ligA – DNA ligase, Pseudomonas putida

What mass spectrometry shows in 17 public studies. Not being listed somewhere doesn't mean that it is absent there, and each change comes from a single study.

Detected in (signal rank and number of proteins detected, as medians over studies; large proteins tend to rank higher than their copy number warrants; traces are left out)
- cultured cells; no. 660 of 2000 (16 studies, middle half 540 to 770)

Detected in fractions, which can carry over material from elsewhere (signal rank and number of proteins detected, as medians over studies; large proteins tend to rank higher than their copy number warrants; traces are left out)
- cultured cells, membranes; no. 710 of 2400 (1 study)

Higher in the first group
- Pseudomonas putida KT2440 carrying an empty vector | 1 g/L isoprenol vs no isoprenol | 1.7-fold (n=4)

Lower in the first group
- engineered Pseudomonas putida KT2440 strain 2162 cells | gacA deletion vs parent strain | 1.8-fold (n=4)